Title: icmF – Fused isobutyryl-CoA mutase in Flavobacterium johnsoniae [A5FHG1]

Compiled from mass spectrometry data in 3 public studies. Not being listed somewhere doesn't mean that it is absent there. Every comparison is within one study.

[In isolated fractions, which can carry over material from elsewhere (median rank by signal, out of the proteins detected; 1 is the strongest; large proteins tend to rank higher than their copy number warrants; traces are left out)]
- cultured cells, soluble fraction [no. 13 of 2400 (1 study)]
- cultured cells, culture medium [no. 81 of 1200 (1 study)]
- cultured cells, membranes [no. 190 of 1700 (2 studies, 72 to 300)]
- cultured cells, outer membrane [no. 380 of 1800 (1 study)]